# Cecal contents metabolites of mice colonized with a six-member defined gut bacterial community including Clostridium sporogenes

Germ-free male Swiss Webster mice were colonized by gavage with six human gut bacteria, Clostridium sporogenes together with Bacteroides thetaiotaomicron, Collinsella aerofaciens, Eubacterium rectale, Parabacteroides distasonis and Edwardsiella tarda, and kept on standard chow for four weeks. C. sporogenes is a proteolytic anaerobe that ferments amino acids through Stickland reactions. Cecal contents were analysed by reversed-phase LC-MS in negative mode, with identities assigned against a library of authentic standards.

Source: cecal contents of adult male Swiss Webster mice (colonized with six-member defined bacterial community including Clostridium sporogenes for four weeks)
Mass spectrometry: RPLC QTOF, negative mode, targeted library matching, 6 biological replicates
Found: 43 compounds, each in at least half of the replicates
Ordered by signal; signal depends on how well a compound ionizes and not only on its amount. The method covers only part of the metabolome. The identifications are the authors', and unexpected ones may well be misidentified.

Linoleic acid; Palmitic acid; Pentadecanoic acid; Taurocholic acid; Glutamic acid; Arabinose; Methyl beta-galactoside; Norvaline; Malic acid; N-Acetylmethionine; Lactic acid; Allo-isoleucine or Isoleucine; Phenylalanine; Aspartic acid; Gulonic acid gamma-lactone; Pyroglutamic acid; Galactitol or Mannitol; 4-Aminobutyric acid; Galactaric acid or Saccharic acid.
1,6-Anhydroglucose; Pantothenic acid; Methionine; Taurine; Fumaric acid or Maleic acid; Malonic acid; Tauroursodeoxycholic acid; N-Acetylglutamic acid; Serine; 2-Hydroxy-3-methylpentanoic acid or 2-Hydroxy-4-methylpentanoic acid; Allothreonine or Homoserine; Ferulic acid; 6-Hydroxynicotinic acid; Taurochenodeoxycholic acid; 4-Hydroxyphenylacetic acid or Mandelic acid; Glyceric acid; N-Acetylalanine; 3-Hydroxyisovaleric acid; Nicotinic acid or Picolinic acid.
Syringic acid; Isethionic acid; Hydroxyphenyllactic acid; 4-Methylvaleric acid; 2,6-Dihydroxybenzoic acid.

Linoleic, palmitic and pentadecanoic acids give the strongest signals, which partly reflects how readily fatty acids ionize in negative mode. Taurocholic acid is the most abundant of the taurine-conjugated bile acids detected.